# Metabolic enzymes in c-Myc-transformed versus hTERT/SV40-immortalized human TIG-3 fibroblasts (panel B)

TIG-3 human fibroblasts that had been immortalized with hTERT and SV40 large and small T antigens were transformed by overexpressing the c-Myc transcription factor. They were compared with the immortalized parent line. A panel of metabolic enzymes was quantified by targeted MRM against heavy-labelled recombinant protein standards.

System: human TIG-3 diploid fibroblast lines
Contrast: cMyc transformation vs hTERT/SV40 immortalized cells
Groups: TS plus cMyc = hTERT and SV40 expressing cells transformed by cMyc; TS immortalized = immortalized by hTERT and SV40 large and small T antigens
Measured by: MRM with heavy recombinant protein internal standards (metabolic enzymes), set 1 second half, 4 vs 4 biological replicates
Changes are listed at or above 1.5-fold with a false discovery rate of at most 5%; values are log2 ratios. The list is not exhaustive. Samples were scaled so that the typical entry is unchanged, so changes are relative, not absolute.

Of 25 proteins tested, 2 were higher and 4 lower in “TS plus cMyc” than in “TS immortalized”.

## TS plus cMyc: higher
gene	protein_name	log2_fold_change	replicates_agreeing
COQ3	Ubiquinone biosynthesis O-methyltransferase, mitochondrial	+3.2	4/4
PPT1	Palmitoyl-protein thioesterase 1	+0.8	4/4

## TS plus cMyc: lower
gene_name	description	log2_fold_change	replicates_agreeing
PGM1	Phosphoglucomutase-1	-1.1	4/4
PCYT2	Ethanolamine-phosphate cytidylyltransferase	-0.9	4/4
PPCS	Phosphopantothenate--cysteine ligase	-0.9	4/4

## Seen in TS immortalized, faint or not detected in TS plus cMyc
symbol	name	replicates_detected
GFPT2	Glutamine--fructose-6-phosphate aminotransferase [isomerizing] 2	4/4

COQ3, an enzyme of coenzyme Q synthesis, rises most strongly. GFPT2, the rate-limiting enzyme of hexosamine synthesis, was not detected in the Myc cells. PPCS of coenzyme A synthesis and PCYT2 of phosphatidylethanolamine synthesis are lower.